Title: Iswi Chromatin-remodeling complex ATPase chain Iswi in Drosophila melanogaster

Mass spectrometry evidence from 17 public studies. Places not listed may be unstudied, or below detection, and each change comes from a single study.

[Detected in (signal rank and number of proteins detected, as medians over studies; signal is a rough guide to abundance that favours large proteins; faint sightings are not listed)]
* S2R+ cells: rank 340 of 4200 (1 study)
* preblastoderm embryo extract: rank 740 of 2500 (1 study)
* S2 cells (Drosophila melanogaster with Cricket paralysis virus): rank 850 of 1400 (1 study)
* S2 cells: rank 860 of 1400 (1 study)
* head: rank 1900 of 5300 (3 studies, 1600 to 2200)
* embryo: rank 1100 of 1600 (1 study)
* prepupa: rank 3200 of 6900 (1 study)
* larva: rank 2800 of 5100 (2 studies, 2700 to 2900)
* testis: rank 3000 of 5700 (1 study)

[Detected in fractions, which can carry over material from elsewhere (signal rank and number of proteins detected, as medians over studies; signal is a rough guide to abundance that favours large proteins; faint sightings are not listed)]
* embryo, nuclear matrix: rank 51 of 1300 (1 study)
* embryo, nucleus: rank 180 of 3600 (1 study)
* ovarian somatic cells, chromatin: rank 87 of 690 (1 study)
* Kc167 cells, nucleus: rank 310 of 3600 (1 study)
* S2 cells, lipid droplets: rank 500 of 4100 (1 study)
* L2-4 cells, final pellet: rank 530 of 3300 (1 study)

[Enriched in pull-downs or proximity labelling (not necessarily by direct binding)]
* hangover-FLAG anti-FLAG IP vs untagged control anti-FLAG IP — nuclear extracts of Drosophila S2 cells — 2.9× (n=3)
* hangover-GFP anti-GFP IP vs untagged control anti-GFP IP — nuclear extracts of Drosophila S2 cells — 24× (n=3)